Sus scrofa COL6A6 – Collagen type VI alpha 6 chain

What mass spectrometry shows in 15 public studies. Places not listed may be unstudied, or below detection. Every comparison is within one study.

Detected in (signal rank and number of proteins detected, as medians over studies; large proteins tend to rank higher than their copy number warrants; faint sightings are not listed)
artery [#100 of 2100 (1 study)]
breast [#150 of 2200 (1 study)]
heart [#260 of 2400 (1 study)]
lung lower lobe [#370 of 3200 (1 study)]
lung upper lobe [#380 of 2900 (1 study)]
lung [#610 of 6100 (1 study)]
lung [#760 of 4600 (1 study)]
heart [#430 of 1400 (1 study)]
fermented sausage (Sus scrofa with Lactococcus lactis) [#640 of 1900 (1 study)]
longissimus dorsi muscle [#1100 of 5100 (1 study)]
vocal fold [#590 of 1600 (1 study)]
small intestine submucosa [#660 of 1300 (1 study)]
heart left ventricle [#940 of 2400 (2 studies, 850 to 1000)]
skeletal muscle [#1900 of 3000 (1 study)]
pancreas [#4100 of 6000 (1 study)]

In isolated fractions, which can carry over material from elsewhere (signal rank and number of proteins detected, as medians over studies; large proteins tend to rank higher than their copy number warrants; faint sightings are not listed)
breast, decellularized extracellular matrix [#22 of 1300 (1 study)]
heart, extracellular matrix [#18 of 530 (1 study)]
artery, decellularized extracellular matrix [#140 of 2400 (1 study)]
small intestine, decellularized extracellular matrix [#45 of 220 (1 study)]
small intestine, extracellular matrix [#100 of 700 (1 study)]
stomach, decellularized extracellular matrix [#180 of 660 (1 study)]

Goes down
longissimus dorsi muscle of small-body Lijiang pigs; 6 months vs 0 months old, small-body Lijiang pigs: 1.8× (n=3)